Title: PF3D7_1463200 (Replication factor C subunit 3, putative) in Plasmodium falciparum [Q8IKK4]

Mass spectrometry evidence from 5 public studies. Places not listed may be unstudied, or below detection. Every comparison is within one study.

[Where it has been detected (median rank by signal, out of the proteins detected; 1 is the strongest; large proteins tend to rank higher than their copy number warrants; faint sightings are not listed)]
  gametocytes [rank 480 of 4300 (1 study)]
  stage V gametocytes [rank 400 of 2300 (1 study)]
  cultured cells [rank 870 of 3800 (2 studies, 650 to 1100)]
  cultured cells (Plasmodium falciparum with Homo sapiens) [rank 750 of 2500 (1 study)]
  asexual blood stage (Plasmodium falciparum with Homo sapiens) [rank 1600 of 5900 (1 study)]

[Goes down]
  Plasmodium falciparum parasites in cultured human red blood cells, whole cell lysate; GID2 knockout vs wild type: 1.9x (n=5)
  Plasmodium falciparum IGP2 gametocytes in cultured human red blood cells; DPL deletion vs wild type, day 6: 2.3x (n=4)
  Plasmodium falciparum IGP2 gametocytes in cultured human red blood cells; DPL deletion vs wild type, day 9: 3.2x (n=4)
  Plasmodium falciparum IGP2 gametocytes in cultured human red blood cells; DPL deletion vs wild type, day 12: 4.4x (n=4)